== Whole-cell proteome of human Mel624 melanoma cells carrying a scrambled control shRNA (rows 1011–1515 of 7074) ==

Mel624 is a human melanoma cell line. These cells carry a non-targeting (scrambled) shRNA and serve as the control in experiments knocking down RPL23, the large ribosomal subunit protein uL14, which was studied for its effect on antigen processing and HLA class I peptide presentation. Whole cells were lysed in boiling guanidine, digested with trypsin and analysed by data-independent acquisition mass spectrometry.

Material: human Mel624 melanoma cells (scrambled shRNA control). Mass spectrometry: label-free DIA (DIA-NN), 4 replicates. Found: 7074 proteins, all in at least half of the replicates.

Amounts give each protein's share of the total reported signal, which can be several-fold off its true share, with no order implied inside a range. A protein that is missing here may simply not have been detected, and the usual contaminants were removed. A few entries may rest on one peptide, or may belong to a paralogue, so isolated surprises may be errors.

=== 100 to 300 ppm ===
- ACOT7
- ACTL6A
- ACTR3
- ADD1/ADD2
- ADNP
- AGK
- AHCY
- AIMP1
- AP2B1/AP1B1
- ARL6IP1
- ATXN2L
- AUP1
- BDH1
- BOP1
- C11orf98
- CACYBP
- CAPZA1
- CBFB
- CCDC47
- CD99
- CEACAM1
- CHD3/CHD4
- CHERP
- CIRBP
- CISD1
- CLCN7
- CLPB
- CLPX
- CMC2
- CNTNAP4
- COA6
- COQ9
- CPSF4
- CSNK2A1
- CSPG4
- CSTF2T
- DBN1
- DDX24
- DDX56
- DHX36
- DNAJA2
- DNAJC8
- DPM3
- EGLN1
- EIF1AY/EIF1AX
- EIF3A
- EIF3D
- EIF4E
- ELMOD2
- EMC2
- ENO2
- EPRS1
- ERH
- ERLIN1/ERLIN2
- ESD
- ETHE1
- EXOSC6
- EXOSC9
- FAHD1
- FDX1
- FDXR
- FHL3
- FIP1L1
- FLOT2
- FNDC3A
- GATAD2A
- GDI1/GDI2
- GLG1
- GLYR1
- GTPBP4
- H1-2
- H3-7
- HDAC1/HDAC2
- HDHD5
- HEXA
- HLA-C
- HMG20A
- HMGN1
- HTATIP2
- IDH1/IDH2
- IQGAP1
- ITGB6
- L1CAM
- LAMC1
- LAMTOR1
- LLPH
- LMAN2
- LUC7L2
- LUC7L3
- LYRM7
- MAFG/MAFK/MAFF
- MAPRE1
- MBP
- MDC1
- MET
- MFAP1
- MRPL11
- MRPL17
- MRPL19
- MRPL23
- MRPL46
- MRPL49
- MRPL53
- MRPL58
- MRPS18A
- MRPS28
- MRPS31
- MRPS35
- MTMR11
- MYCBP
- MYH10
- NARS1
- NASP
- NCOA5
- NCSTN
- NDUFA12
- NDUFA6
- NDUFAF2
- NDUFB1
- NIT2
- NRAS/HRAS/KRAS
- NSA2
- NSF
- NUP35
- NUP98
- OSBP
- OXA1L
- P4HA1
- PAFAH1B1
- PAK1IP1
- PC
- PFDN2
- PINX1
- PLCH1
- PML
- PMPCA
- POLR2K
- PON2
- PPA2
- PPAN
- PPP1CC/PPP1CA/PPP1CB
- PPP1R14B
- PRDX6
- PREB
- PRPF3
- PRPF31
- PRPF38A
- PSMA4
- PSMB6
- PTMS
- PYCR1
- QKI
- QSOX2
- RAB29/RAB38/RAB32
- RAB32
- RAB5B
- RAD21
- RALB
- RASL10B
- RBM28
- RCC2
- RCN3
- RDH11
- RNASEH2A
- RPL7L1
- RPS27L
- SART1
- SCAMP3
- SCARB1
- SCFD1
- SCO2
- SDF2L1
- SEC11A
- SEPTIN7
- SF3B4
- SH3BP1
- SLAIN1
- SLC25A6
- SLC35A4
- SLIRP
- SMARCE1
- SMCHD1
- SNCA
- SNRPF
- SNW1
- SNX3
- SRPRA
- SRSF5
- SSR4
- SUB1
- SUGP2
- SUN2
- TALDO1
- TAPBP
- TFAP2A
- TJP1
- TMEM205
- TMX3
- TPP2
- TRMT112
- TSPO
- TUBB3/TUBB6
- TUBB4B
- TYRO3
- UPP1
- USE1
- UTP3
- WDR1
- XPC
- ZRANB2

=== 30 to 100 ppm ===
- ABHD10
- ABHD14B
- ACOT9
- ACSL1
- ADGRG1
- ADRM1
- AGPS
- AHCYL1/AHCYL2
- ALDH1B1
- ALDH4A1
- ALG1
- ANP32B
- ANXA6
- AP2M1
- APOO
- ARCN1
- ARHGAP35
- ARID1B
- ARL2
- ARPC4
- ATAD1
- ATIC
- ATL3
- ATP2B1/ATP2B4
- ATP4A
- ATP5MC1/ATP5MC3/ATP5MC2
- ATP5MJ
- ATP6V1F
- ATP6V1G1
- BAG2
- BAZ1A
- BCAP29
- BCAS2
- BRI3BP
- BUB3
- BYSL
- BZW2
- CAPN1
- CARS2
- CBR1
- CBX5/CBX3
- CBX8
- CCDC124
- CCDC86
- CDC37
- CDK2AP1
- CDV3
- CEBPZ
- CHAMP1
- CHMP2A
- CHP1
- CLCC1
- CLTB
- CNBP
- CNPY3
- COPA
- COPB1
- COPG2/COPG1
- CORO1B
- COX6A1
- CREB1/ATF1
- CSDE1
- CSRP2
- CSTF2
- CTNNA2/CTNNA1
- CTSA
- CUX1
- CWC15
- DAB2
- DARS1
- DARS2
- DDX42
- DDX46
- DNAH8
- DNAJC11
- DNM1L
- DPF2
- DPY30
- EDF1
- EIF3I
- EIF3J
- EIF3L
- EIF4A2
- EIF4G3/EIF4G1
- EIF5
- ELOC
- EMD
- EMG1
- ENDOD1
- EPB41
- ERAP1
- ESYT1
- EXOSC10
- FAF2
- FAHD2B/FAHD2A
- FAM114A2
- FAM210A
- FIS1
- FKBP11
- FKBP4
- FLNC
- FLOT1
- FTH1
- GADD45GIP1
- GFM2
- GLO1
- GMPS
- GNAS
- GNB2/LZTS2/GNB4
- GNL3L
- GOLGA2
- GOT1
- GRAMD1C
- H2AC11/H2AC7/H2AC20/…
- HCCS
- HEATR1
- HEBP1
- HEXB
- HINT2
- HMGN2
- HNRNPH2
- HPDL
- HSPH1
- IARS1
- IFI16
- IK
- IPO7
- ISCU
- ITPR3
- KIF20A
- KRI1
- KRR1
- KTN1
- LAMTOR5
- LARP1
- LARS1
- LPCAT1
- LSG1
- LSM8
- LUC7L/LUC7L2
- MBD3
- MGST2
- MPC1
- MRPL15
- MRPL16
- MRPL18
- MRPL24
- MRPL41
- MRPL47
- MRPL9
- MRPS11
- MRPS14
- MRPS2
- MRPS23
- MRPS24
- MRPS7
- MTG1
- MTHFD1
- MTHFD2
- MXRA7
- MYEF2
- MYO5B
- NAMPT
- NCBP1
- NDUFA2
- NDUFB5
- NDUFB6
- NDUFS6
- NEDD8
- NKRF
- NOC2L
- NOP14
- NPM3
- NPTN
- NRP2
- NSDHL
- NUP107
- NUP205
- OSBPL8
- PACSIN2
- PDE12
- PDHX
- PDIA5
- PEAK1
- PGAM5
- PGLS
- PHF14
- PHRF1
- PIAS4
- PLD3
- PLEKHA5
- PLGRKT
- PLPBP
- PLRG1
- PLXNA1
- POLR1G
- POLR2A
- POP1
- PPIG
- PPIH
- PPIL1
- PPP1CA
- PPP1R12A
- PPP2CB/PPP2CA
- PRKACA
- PRP4K
- PRXL2A
- PSAT1
- PSMA2
- PSMB1
- PSMB2
- PSMC3
- PSMC5/AFG2A
- PSME3
- PYGL/PYGB/PYGM
- QARS1
- QDPR
- RAB21
- RAB22A
- RAB38
- RAD23B
- RBBP7
- RBM3
- RCL1
- RDH13
- RECQL
- RGS22
- RHOG
- RHOQ/RAC3/CDC42/…
- RPF2
- RRP15
- RRP8
- S100A13
- SACM1L
- SCAMP2
- SDF4
- SEPTIN6/SEPTIN8/SEPTIN11
- SHQ1
- SLC12A2
- SLC25A1
- SLC35B2
- SLC44A2
- SLC67A1
- SLTM
- SMARCA2/SMARCA4
- SMC4
- SNTB2/SNTB1
- SORD
- SORT1
- SPARC
- SPEN
- SPNS1
- SPTLC1
- SRSF11
- SUPT16H
- TACO1
- TBL2
- TBL3
- TCERG1
- TCF20
- TIMM10
- TIMM17A
- TIMMDC1
- TLN1
- TM9SF2
- TM9SF4
- TMCO1
- TMED4
- TMEM123
- TOMM22
- TSFM
- TUBA1B/TUBA4A
- UBA1
- UBAC2
- UBE2M
- UBL5
- UBTF
- UFL1
- UTP14A
- VAMP5
- VAMP7
- VARS1
- VMA12
- VPS35L
- VRK1
- WDR18
- WDR46
- XPO1
- YARS1
- YWHAH
- ZC3H11A
- ZFPL1
- ZMYND8
- ZNF207
- ZNF585A